== Rattus norvegicus Mapkapk5 – non-specific serine/threonine protein kinase ==

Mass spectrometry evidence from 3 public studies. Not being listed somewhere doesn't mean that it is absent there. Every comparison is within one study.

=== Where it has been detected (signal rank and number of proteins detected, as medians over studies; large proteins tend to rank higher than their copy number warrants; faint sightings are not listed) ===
* NR8383 cells; no. 3300 of 6000 (1 study)
* neurointermediate lobe of pituitary; no. 5200 of 7800 (1 study)

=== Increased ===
* membrane-enriched fraction of rat L6 myoblast cell line differentiated into myotubes | 3 days of differentiation vs undifferentiated myoblasts | 2.5× (n=3)